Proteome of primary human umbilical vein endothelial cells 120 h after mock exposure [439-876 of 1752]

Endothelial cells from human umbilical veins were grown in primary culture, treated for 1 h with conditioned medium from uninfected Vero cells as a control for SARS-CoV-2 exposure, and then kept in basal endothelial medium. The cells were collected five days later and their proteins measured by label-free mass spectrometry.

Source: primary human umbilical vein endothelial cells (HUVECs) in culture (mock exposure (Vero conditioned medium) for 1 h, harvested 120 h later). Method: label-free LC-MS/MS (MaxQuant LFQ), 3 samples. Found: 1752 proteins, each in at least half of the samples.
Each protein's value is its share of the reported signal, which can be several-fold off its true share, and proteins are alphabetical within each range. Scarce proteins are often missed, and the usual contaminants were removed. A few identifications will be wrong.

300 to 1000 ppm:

| Gene | Description |
| --- | --- |
| ANPEP | Aminopeptidase N |
| CAPNS1 | Calpain small subunit 1 |
| DHX9 | ATP-dependent RNA helicase A |
| EFTUD2 | 116 kDa U5 small nuclear ribonucleoprotein component |
| EIF3C/EIF3CL | Eukaryotic translation initiation factor 3 subunit C |
| GLO1 | Lactoylglutathione lyase |
| IDH1 | Isocitrate dehydrogenase [NADP] cytoplasmic |
| LAMA4 | Laminin subunit alpha-4 |
| PALMD | Palmdelphin |
| PHB2 | Prohibitin-2 |
| SNRNP70 | U1 small nuclear ribonucleoprotein 70 kDa |
| TBCA | Tubulin-specific chaperone A |
| UBE2N/UBE2NL | Ubiquitin-conjugating enzyme E2 N |
| USP5 | Ubiquitin carboxyl-terminal hydrolase 5 |

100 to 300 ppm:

| Gene | Protein |
| --- | --- |
| AAMDC | Mth938 domain-containing protein |
| ABCE1 | ATP-binding cassette sub-family E member 1 |
| ABRACL | Costars family protein ABRACL |
| ACAT1 | Acetyl-CoA acetyltransferase, mitochondrial |
| ACAT2 | Acetyl-CoA acetyltransferase, cytosolic |
| ACIN1 | Apoptotic chromatin condensation inducer in the nucleus |
| ACO2 | Aconitate hydratase, mitochondrial |
| ACTR1A | Alpha-centractin |
| ADSS2 | Adenylosuccinate synthetase isozyme 2 |
| AHNAK2 | Protein AHNAK2 |
| AHSA1 | Activator of 90 kDa heat shock protein ATPase homolog 1 |
| AIMP1 | Aminoacyl tRNA synthase complex-interacting multifunctional protein 1 |
| AK1 | Adenylate kinase isoenzyme 1 |
| AKR1B1 | Aldo-keto reductase family 1 member B1 |
| ALDH18A1 | Delta-1-pyrroline-5-carboxylate synthase |
| ALDH2 | Aldehyde dehydrogenase, mitochondrial |
| ALDH9A1 | 4-trimethylaminobutyraldehyde dehydrogenase |
| ALDOC | Fructose-bisphosphate aldolase C |
| ALYREF | THO complex subunit 4 |
| ANP32B | Acidic leucine-rich nuclear phosphoprotein 32 family member B |
| ANXA11 | Annexin A11 |
| ANXA4 | Annexin A4 |
| AP2B1 | AP-2 complex subunit beta |
| APEX1 | DNA repair nuclease/redox regulator APEX1 |
| API5 | Apoptosis inhibitor 5 |
| APMAP | Adipocyte plasma membrane-associated protein |
| APRT | Adenine phosphoribosyltransferase |
| ARF1/ARF3 | ADP-ribosylation factor 1 |
| ARF4 | ADP-ribosylation factor 4 |
| ARPC3 | Actin-related protein 2/3 complex subunit 3 |
| ARPC4 | Actin-related protein 2/3 complex subunit 4 |
| ARPC5 | Actin-related protein 2/3 complex subunit 5 |
| ARRB1 | Beta-arrestin-1 |
| ATAD3A | ATPase family AAA domain-containing protein 3A |
| ATIC | Bifunctional purine biosynthesis protein ATIC |
| ATOX1 | Copper transport protein ATOX1 |
| ATP1A1 | Sodium/potassium-transporting ATPase subunit alpha-1 |
| ATP1B3 | Sodium/potassium-transporting ATPase subunit beta-3 |
| ATP2A2 | Sarcoplasmic/endoplasmic reticulum calcium ATPase 2 |
| ATP5F1C | ATP synthase F(1) complex subunit gamma, mitochondrial |
| ATP5PB | ATP synthase peripheral stalk subunit b, mitochondrial |
| ATP5PF | ATP synthase peripheral stalk subunit F6, mitochondrial |
| ATP6V1A | V-type proton ATPase catalytic subunit A |
| ATP6V1B2 | V-type proton ATPase subunit B, brain isoform |
| ATP6V1G1/ATP6V1G2 | V-type proton ATPase subunit G 1 |
| B2M | Beta-2-microglobulin |
| BAG3 | BAG family molecular chaperone regulator 3 |
| BAX | Apoptosis regulator BAX |
| BCAT1 | Branched-chain-amino-acid aminotransferase, cytosolic |
| BGN | Biglycan |
| BLMH | Bleomycin hydrolase |
| BOLA2 | BolA-like protein 2 |
| BZW1 | eIF5-mimic protein 2 |
| C1QBP | Complement component 1 Q subcomponent-binding protein, mitochondrial |
| CAD | Multifunctional protein CAD |
| CAMK2D | Calcium/calmodulin-dependent protein kinase type II subunit delta |
| CAPN1 | Calpain-1 catalytic subunit |
| CBX3 | Chromobox protein homolog 3 |
| CD59 | CD59 glycoprotein |
| CD99 | CD99 antigen |
| CDC42 | Cell division control protein 42 homolog |
| CDH5 | Cadherin-5 |
| CHMP4B | Charged multivesicular body protein 4b |
| CLINT1 | Clathrin interactor 1 |
| CLTA | Clathrin light chain A |
| CMPK1 | UMP-CMP kinase |
| CNDP2 | Cytosolic non-specific dipeptidase |
| CNPY2 | Protein canopy homolog 2 |
| COL12A1 | Collagen alpha-1(XII) chain |
| COPE | Coatomer subunit epsilon |
| COPZ1 | Coatomer subunit zeta-1 |
| CORO1B | Coronin-1B |
| COX5A | Cytochrome c oxidase subunit 5A, mitochondrial |
| CRK | Adapter molecule crk |
| CS | Citrate synthase, mitochondrial |
| CSDE1 | Cold shock domain-containing protein E1 |
| CSE1L | Exportin-2 |
| CTSA | Lysosomal protective protein |
| CTSD | Cathepsin D |
| CYB5R3 | NADH-cytochrome b5 reductase 3 |
| DAB2 | Disabled homolog 2 |
| DARS1 | Aspartate--tRNA ligase, cytoplasmic |
| DAZAP1 | DAZ-associated protein 1 |
| DBNL | Drebrin-like protein |
| DCTN1 | Dynactin subunit 1 |
| DDAH1 | N(G),N(G)-dimethylarginine dimethylaminohydrolase 1 |
| DDAH2 | Putative hydrolase DDAH2 |
| DDB1 | DNA damage-binding protein 1 |
| DDT/DDTL | D-dopachrome decarboxylase |
| DDX3X | ATP-dependent RNA helicase DDX3X |
| DDX5 | Probable ATP-dependent RNA helicase DDX5 |
| DECR1 | 2,4-dienoyl-CoA reductase [(3E)-enoyl-CoA-producing], mitochondrial |
| DEK | Protein DEK |
| DFFA | DNA fragmentation factor subunit alpha |
| DLD | Dihydrolipoyl dehydrogenase, mitochondrial |
| DLST | Dihydrolipoyllysine-residue succinyltransferase component of 2-oxoglutarate dehydrogenase complex, mitochondrial |
| DNAJA1 | DnaJ homolog subfamily A member 1 |
| DNAJB11 | DnaJ homolog subfamily B member 11 |
| DNAJB4 | DnaJ homolog subfamily B member 4 |
| DNAJC3 | DnaJ homolog subfamily C member 3 |
| DNM1L | Dynamin-1-like protein |
| DNM2 | Dynamin-2 |
| DSTN | Destrin |
| DYNC1LI2 | Cytoplasmic dynein 1 light intermediate chain 2 |
| DYNLL1 | Dynein light chain 1, cytoplasmic |
| DYNLRB1/DYNLRB2 | Dynein light chain roadblock-type 1 |
| ECE1 | Endothelin-converting enzyme 1 |
| ECHS1 | Enoyl-CoA hydratase, mitochondrial |
| ECI1 | Enoyl-CoA delta isomerase 1, mitochondrial |
| EHD1 | EH domain-containing protein 1 |
| EIF1 | Eukaryotic translation initiation factor 1 |
| EIF1AX | Eukaryotic translation initiation factor 1A, X-chromosomal |
| EIF2A | Eukaryotic translation initiation factor 2A |
| EIF2S1 | Eukaryotic translation initiation factor 2 subunit 1 |
| EIF2S2 | Eukaryotic translation initiation factor 2 subunit 2 |
| EIF3B | Eukaryotic translation initiation factor 3 subunit B |
| EIF3G | Eukaryotic translation initiation factor 3 subunit G |
| EIF3H | Eukaryotic translation initiation factor 3 subunit H |
| EIF3I | Eukaryotic translation initiation factor 3 subunit I |
| EIF3J | Eukaryotic translation initiation factor 3 subunit J |
| EIF4A2 | Eukaryotic initiation factor 4A-II |
| EIF4A3 | Eukaryotic initiation factor 4A-III |
| EIF4G2 | Eukaryotic translation initiation factor 4 gamma 2 |
| EIF5B | Eukaryotic translation initiation factor 5B |
| EIF6 | Eukaryotic translation initiation factor 6 |
| ELOB | Elongin-B |
| ELOC | Elongin-C |
| ENG | Endoglin |
| ERC1 | ELKS/Rab6-interacting/CAST family member 1 |
| ERP29 | Endoplasmic reticulum resident protein 29 |
| ESD | S-formylglutathione hydrolase |
| ETF1 | Eukaryotic peptide chain release factor subunit 1 |
| ETFA | Electron transfer flavoprotein subunit alpha, mitochondrial |
| ETFB | Electron transfer flavoprotein subunit beta |
| EWSR1 | RNA-binding protein EWS |
| FABP4 | Fatty acid-binding protein, adipocyte |
| FAM114A1 | Protein NOXP20 |
| FBL | rRNA 2'-O-methyltransferase fibrillarin |
| FBLIM1 | Filamin-binding LIM protein 1 |
| FBLN1 | Fibulin-1 |
| FDPS | Farnesyl pyrophosphate synthase |
| FH | Fumarate hydratase, mitochondrial |
| FUBP1 | Far upstream element-binding protein 1 |
| FUBP3 | Far upstream element-binding protein 3 |
| G3BP1 | Ras GTPase-activating protein-binding protein 1 |
| G3BP2 | Ras GTPase-activating protein-binding protein 2 |
| GAA | Lysosomal alpha-glucosidase |
| GALK1 | Galactokinase |
| GARS1 | Glycine--tRNA ligase |
| GART | Trifunctional purine biosynthetic protein adenosine-3 |
| GATD3 | Glutamine amidotransferase-like class 1 domain-containing protein 3, mitochondrial |
| GBE1 | 1,4-alpha-glucan-branching enzyme |
| GIMAP4 | GTPase IMAP family member 4 |
| GLG1 | Golgi apparatus protein 1 |
| GLOD4 | Glyoxalase domain-containing protein 4 |
| GLRX3 | Glutaredoxin-3 |
| GMPS | GMP synthase [glutamine-hydrolyzing] |
| GNAI2 | Guanine nucleotide-binding protein G(i) subunit alpha-2 |
| GNB1 | Guanine nucleotide-binding protein G(I)/G(S)/G(T) subunit beta-1 |
| GNB2 | Guanine nucleotide-binding protein G(I)/G(S)/G(T) subunit beta-2 |
| GOT1 | Aspartate aminotransferase, cytoplasmic |
| GRHPR | Glyoxylate reductase/hydroxypyruvate reductase |
| GRPEL1 | GrpE protein homolog 1, mitochondrial |
| GSPT1 | Eukaryotic peptide chain release factor GTP-binding subunit ERF3A |
| H1-0 | Histone H1.0 |
| H1-2 | Histone H1.2 |
| H2AC14/H2AC12/H2AJ/… | Histone H2A type 1-J |
| HARS1 | Histidine--tRNA ligase, cytoplasmic |
| HCLS1 | Hematopoietic lineage cell-specific protein |
| HDGFL2 | Hepatoma-derived growth factor-related protein 2 |
| HEXB | Beta-hexosaminidase subunit beta |
| HINT1 | Adenosine 5'-monophosphoramidase HINT1 |
| HLA-A/HLA-H | HLA class I histocompatibility antigen, A alpha chain |
| HMGA2 | High mobility group protein HMGI-C |
| HMGB2 | High mobility group protein B2 |
| HMGB3 | High mobility group protein B3 |
| HMGN3 | High mobility group nucleosome-binding domain-containing protein 3 |
| HNRNPDL | Heterogeneous nuclear ribonucleoprotein D-like |
| HNRNPH2 | Heterogeneous nuclear ribonucleoprotein H2 |
| HNRNPR | Heterogeneous nuclear ribonucleoprotein R |
| HNRNPUL1 | Heterogeneous nuclear ribonucleoprotein U-like protein 1 |
| HNRNPUL2 | Heterogeneous nuclear ribonucleoprotein U-like protein 2 |
| HP1BP3 | Heterochromatin protein 1-binding protein 3 |
| HSD17B10 | 3-hydroxyacyl-CoA dehydrogenase type-2 |
| HSD17B4 | Peroxisomal multifunctional enzyme type 2 |
| HTRA1 | Serine protease HTRA1 |
| HUWE1 | E3 ubiquitin-protein ligase HUWE1 |
| IARS1 | Isoleucine--tRNA ligase, cytoplasmic |
| IFI16 | Gamma-interferon-inducible protein 16 |
| IGF2BP3 | Insulin-like growth factor 2 mRNA-binding protein 3 |
| IGFBP7 | Insulin-like growth factor-binding protein 7 |
| ILF2 | Interleukin enhancer-binding factor 2 |
| IPO5 | Importin-5 |
| IPO7 | Importin-7 |
| IQSEC1/IQSEC2 | IQ motif and SEC7 domain-containing protein 1 |
| JPT1 | Jupiter microtubule associated homolog 1 |
| KARS1 | Lysine--tRNA ligase |
| KCTD12 | BTB/POZ domain-containing protein KCTD12 |
| KRT7 | Keratin, type II cytoskeletal 7 |
| KTN1 | Kinectin |
| LIMA1 | LIM domain and actin-binding protein 1 |
| LIMS1 | LIM and senescent cell antigen-like-containing domain protein 1 |
| LMAN1 | Protein ERGIC-53 |
| LOXL2 | Lysyl oxidase homolog 2 |
| LPP | Lipoma-preferred partner |
| LRPPRC | Leucine-rich PPR motif-containing protein, mitochondrial |
| LRRC59 | Leucine-rich repeat-containing protein 59 |
| LSM3 | U6 snRNA-associated Sm-like protein LSm3 |
| LTA4H | Leukotriene A-4 hydrolase |
| LUC7L2 | Putative RNA-binding protein Luc7-like 2 |
| LYPLA2 | Acyl-protein thioesterase 2 |
| MACF1 | Microtubule-actin cross-linking factor 1, isoforms 1/2/3/4/5 |
| MACROH2A1 | Core histone macro-H2A.1 |
| MAPK1 | Mitogen-activated protein kinase 1 |
| MARCKSL1 | MARCKS-related protein |
| MARS1 | Methionine--tRNA ligase, cytoplasmic |
| MT2A/MT1M/MT1X/… | Metallothionein-2 |
| MYDGF | Myeloid-derived growth factor |
| MYH14 | Myosin-14 |
| NAA10 | N-alpha-acetyltransferase 10 |
| NAP1L4 | Nucleosome assembly protein 1-like 4 |
| NARS1 | Asparagine--tRNA ligase, cytoplasmic |
| NASP | Nuclear autoantigenic sperm protein |
| NAXE | NAD(P)H-hydrate epimerase |
| NDUFS3 | NADH dehydrogenase [ubiquinone] iron-sulfur protein 3, mitochondrial |
| NEDD8 | Ubiquitin-like protein NEDD8 |
| NIBAN2 | Protein Niban 2 |
| NID1 | Nidogen-1 |
| NMT1 | Glycylpeptide N-tetradecanoyltransferase 1 |
| NPEPPS | Puromycin-sensitive aminopeptidase |
| NSFL1C | NSFL1 cofactor p47 |
| NT5E | 5'-nucleotidase |
| NUDC | Nuclear migration protein nudC |
| NUDT4/NUDT4B | Diphosphoinositol polyphosphate phosphohydrolase 2 |
| NUDT5 | ADP-sugar pyrophosphatase |
| NUMA1 | Nuclear mitotic apparatus protein 1 |
| OLA1 | Obg-like ATPase 1 |
| OSTF1 | Osteoclast-stimulating factor 1 |
| OTUB1 | Ubiquitin thioesterase OTUB1 |
| PABPC4 | Polyadenylate-binding protein 4 |
| PABPN1 | Polyadenylate-binding protein 2 |
| PAFAH1B2 | Platelet-activating factor acetylhydrolase IB subunit alpha2 |
| PAK2 | Serine/threonine-protein kinase PAK 2 |
| PALM2AKAP2 | PALM2-AKAP2 fusion protein |
| PARP1 | Poly [ADP-ribose] polymerase 1 |
| PCBP2 | Poly(rC)-binding protein 2 |
| PCMT1 | Protein-L-isoaspartate(D-aspartate) O-methyltransferase |
| PCNA | Proliferating cell nuclear antigen |
| PCNP | PEST proteolytic signal-containing nuclear protein |
| PDAP1 | 28 kDa heat- and acid-stable phosphoprotein |
| PDHB | Pyruvate dehydrogenase E1 component subunit beta, mitochondrial |
| PDIA5 | Protein disulfide-isomerase A5 |
| PDLIM4 | PDZ and LIM domain protein 4 |
| PDLIM7 | PDZ and LIM domain protein 7 |
| PEA15 | Astrocytic phosphoprotein PEA-15 |
| PEPD | Xaa-Pro dipeptidase |
| PFDN1 | Prefoldin subunit 1 |
| PFDN2 | Prefoldin subunit 2 |
| PFDN5 | Prefoldin subunit 5 |
| PFKM | ATP-dependent 6-phosphofructokinase, muscle type |
| PGM2 | Phosphopentomutase |
| PIR | Pirin |
| PITRM1 | Presequence protease, mitochondrial |
| PLOD1 | Procollagen-lysine,2-oxoglutarate 5-dioxygenase 1 |
| PLOD3 | Multifunctional procollagen lysine hydroxylase and glycosyltransferase LH3 |
| PPM1F | Protein phosphatase 1F |
| PPP1CA | Serine/threonine-protein phosphatase PP1-alpha catalytic subunit |
| PPP1R12A | Protein phosphatase 1 regulatory subunit 12A |
| PPP1R14B | Protein phosphatase 1 regulatory subunit 14B |
| PPP2CA | Serine/threonine-protein phosphatase 2A catalytic subunit alpha isoform |
| PPP2R1A | Serine/threonine-protein phosphatase 2A 65 kDa regulatory subunit A alpha isoform |
| PPP2R2A | Serine/threonine-protein phosphatase 2A 55 kDa regulatory subunit B alpha isoform |
| PRDX5 | Peroxiredoxin-5, mitochondrial |
| PRKAR2A | cAMP-dependent protein kinase type II-alpha regulatory subunit |
| PRKDC | DNA-dependent protein kinase catalytic subunit |
| PRPF19 | Pre-mRNA-processing factor 19 |
| PRSS23 | Serine protease 23 |
| PRXL2A | Peroxiredoxin-like 2A |
| PSAP | Prosaposin |
| PSMA1 | Proteasome subunit alpha type-1 |
| PSMA3 | Proteasome subunit alpha type-3 |
| PSMA4 | Proteasome subunit alpha type-4 |
| PSMA6 | Proteasome subunit alpha type-6 |
| PSMB2 | Proteasome subunit beta type-2 |
| PSMB4 | Proteasome subunit beta type-4 |
| PSMB7 | Proteasome subunit beta type-7 |
| PSMC1 | 26S proteasome regulatory subunit 4 |
| PSMC3 | 26S proteasome regulatory subunit 6A |
| PSMC5 | 26S proteasome regulatory subunit 8 |
| PSMC6 | 26S proteasome regulatory subunit 10B |
| PSMD1 | 26S proteasome non-ATPase regulatory subunit 1 |
| PSMD10 | 26S proteasome non-ATPase regulatory subunit 10 |
| PSMD11 | 26S proteasome non-ATPase regulatory subunit 11 |
| PSMD13 | 26S proteasome non-ATPase regulatory subunit 13 |
| PSMD14 | 26S proteasome non-ATPase regulatory subunit 14 |
| PSMD3 | 26S proteasome non-ATPase regulatory subunit 3 |
| PSMD4 | 26S proteasome non-ATPase regulatory subunit 4 |
| PSMD6 | 26S proteasome non-ATPase regulatory subunit 6 |
| PSMD7 | 26S proteasome non-ATPase regulatory subunit 7 |
| PSME2 | Proteasome activator complex subunit 2 |
| PTGR1 | Prostaglandin reductase 1 |
| PYGB | Glycogen phosphorylase, brain form |
| PYGL | Glycogen phosphorylase, liver form |
| RAB11B/RAB11A | Ras-related protein Rab-11B |
| RAB14 | Ras-related protein Rab-14 |
| RAB1B/RAB1C | Ras-related protein Rab-1B |
| RAB2A | Ras-related protein Rab-2A |
| RAB5C | Ras-related protein Rab-5C |
| RAB7A | Ras-related protein Rab-7a |
| RAC1 | Ras-related C3 botulinum toxin substrate 1 |
| RAD23B | UV excision repair protein RAD23 homolog B |
| RANGAP1 | Ran GTPase-activating protein 1 |
| RAP1B/RAP1BL | Ras-related protein Rap-1b |
| RARS1 | Arginine--tRNA ligase, cytoplasmic |
| RASIP1 | Ras-interacting protein 1 |
| RBBP4 | Histone-binding protein RBBP4 |
| RBM8A | RNA-binding protein 8A |
| RCC2 | Protein RCC2 |
| RCN2 | Reticulocalbin-2 |
| RHOG | Rho-related GTP-binding protein RhoG |
| RNPEP | Aminopeptidase B |
| RPL14 | Large ribosomal subunit protein eL14 |
| RPL18A | Large ribosomal subunit protein eL20 |
| RPL19 | Large ribosomal subunit protein eL19 |
| RPL22 | Large ribosomal subunit protein eL22 |
| RPL24 | Large ribosomal subunit protein eL24 |
| RPL35A | Large ribosomal subunit protein eL33 |
| RPL38 | Large ribosomal subunit protein eL38 |
| RPL9 | Large ribosomal subunit protein uL6 |
| RPLP1 | Large ribosomal subunit protein P1 |
| RPN2 | Dolichyl-diphosphooligosaccharide--protein glycosyltransferase subunit 2 |
| RPS15A | Small ribosomal subunit protein uS8 |
| RPS16 | Small ribosomal subunit protein uS9 |
| RPS27 | Small ribosomal subunit protein eS27 |
| RPS27L | Ribosomal protein eS27-like |
| RPS5 | Small ribosomal subunit protein uS7 |
| RPS9 | Small ribosomal subunit protein uS4 |
| RTN4 | Reticulon-4 |
| RTRAF | RNA transcription, translation and transport factor protein |
| RUVBL1 | RuvB-like 1 |
| RUVBL2 | RuvB-like 2 |
| S100A13 | Protein S100-A13 |
| S100A16 | Protein S100-A16 |
| SAR1A | Small COPII coat GTPase SAR1A |
| SARNP | SAP domain-containing ribonucleoprotein |
| SCP2 | Sterol carrier protein 2 |
| SDHA | Succinate dehydrogenase [ubiquinone] flavoprotein subunit, mitochondrial |
| SEC13 | Protein SEC13 homolog |
| SEC22B | Vesicle-trafficking protein SEC22b |
| SEC23A | Protein transport protein Sec23A |
| SEC31A | Protein transport protein Sec31A |
| SF3A1 | Splicing factor 3A subunit 1 |
| SF3A3 | Splicing factor 3A subunit 3 |
| SF3B1 | Splicing factor 3B subunit 1 |
| SF3B3 | Splicing factor 3B subunit 3 |
| SFXN3 | Sideroflexin-3 |
| SH3GL1 | Endophilin-A2 |
| SHMT2 | Serine hydroxymethyltransferase, mitochondrial |
| SKP1 | S-phase kinase-associated protein 1 |
| SNAP23 | Synaptosomal-associated protein 23 |
| SNRNP200 | U5 small nuclear ribonucleoprotein 200 kDa helicase |
| SNRPA | U1 small nuclear ribonucleoprotein A |
| SNRPD1 | Small nuclear ribonucleoprotein Sm D1 |
| SNRPD2 | Small nuclear ribonucleoprotein Sm D2 |
| SNRPD3 | Small nuclear ribonucleoprotein Sm D3 |
| SNX6 | Sorting nexin-6 |
| SOD1 | Superoxide dismutase [Cu-Zn] |
| SPARC | SPARC |
| SRP14 | Signal recognition particle 14 kDa protein |
| SRP68 | Signal recognition particle subunit SRP68 |
| SRRM2 | Serine/arginine repetitive matrix protein 2 |
| SRSF7 | Serine/arginine-rich splicing factor 7 |
| SRSF9 | Serine/arginine-rich splicing factor 9 |
| SSRP1 | FACT complex subunit SSRP1 |
| STAT1 | Signal transducer and activator of transcription 1-alpha/beta |
| STOM | Stomatin |
| STOML2 | Stomatin-like protein 2, mitochondrial |
| STRAP | Serine-threonine kinase receptor-associated protein |
| SUGT1 | Protein SGT1 homolog |
| SUMO2 | Small ubiquitin-related modifier 2 |
| SUMO3 | Small ubiquitin-related modifier 3 |
| SWAP70 | Switch-associated protein 70 |
| TAF15 | TATA-binding protein-associated factor 2N |
| TAGLN | Transgelin |
| TARDBP | TAR DNA-binding protein 43 |
| TARS1 | Threonine--tRNA ligase 1, cytoplasmic |
| TCEAL3/TCEAL6/TCEAL5 | Transcription elongation factor A protein-like 3 |
| THRAP3 | Thyroid hormone receptor-associated protein 3 |
| TJP1 | Tight junction protein 1 |
| TJP2 | Tight junction protein 2 |
| TMA7 | Translation machinery-associated protein 7 |
| TMED10 | Transmembrane emp24 domain-containing protein 10 |
| TMED9 | Transmembrane emp24 domain-containing protein 9 |
| TMOD3 | Tropomodulin-3 |
| TMPO | Lamina-associated polypeptide 2, isoforms beta/gamma |
| TNKS1BP1 | 182 kDa tankyrase-1-binding protein |
| TNPO1 | Transportin-1 |
| TRIM25 | E3 ubiquitin/ISG15 ligase TRIM25 |
| TUBA1C | Tubulin alpha-1C chain |
| TUBB2B/TUBB2A | Tubulin beta-2B chain |
| TUBB3 | Tubulin beta-3 chain |
| TWF2 | Twinfilin-2 |
| TXNL1 | Thioredoxin-like protein 1 |
| U2AF1/U2AF1L4 | Splicing factor U2AF 35 kDa subunit |
| U2AF2 | Splicing factor U2AF 65 kDa subunit |
| UBA2 | SUMO-activating enzyme subunit 2 |
| UBAP2L | Ubiquitin-associated protein 2-like |
| UBE2L3 | Ubiquitin-conjugating enzyme E2 L3 |
| UBE2V1 | Ubiquitin-conjugating enzyme E2 variant 1 |
| UCHL3 | Ubiquitin carboxyl-terminal hydrolase isozyme L3 |
| UGDH | UDP-glucose 6-dehydrogenase |
| UGGT1 | UDP-glucose:glycoprotein glucosyltransferase 1 |
| UGP2 | UTP--glucose-1-phosphate uridylyltransferase |
| UQCRC1 | Cytochrome b-c1 complex subunit 1, mitochondrial |
| UQCRC2 | Cytochrome b-c1 complex subunit 2, mitochondrial |
| VAMP3 | Vesicle-associated membrane protein 3 |
| VAPA | Vesicle-associated membrane protein-associated protein A |
| VARS1 | Valine--tRNA ligase |
| VASP | Vasodilator-stimulated phosphoprotein |
| VPS35 | Vacuolar protein sorting-associated protein 35 |
| XPNPEP1 | Xaa-Pro aminopeptidase 1 |
| YARS1 | Tyrosine--tRNA ligase, cytoplasmic |
| ZC3H18 | Zinc finger CCCH domain-containing protein 18 |
| ZYG11B | Protein zyg-11 homolog B |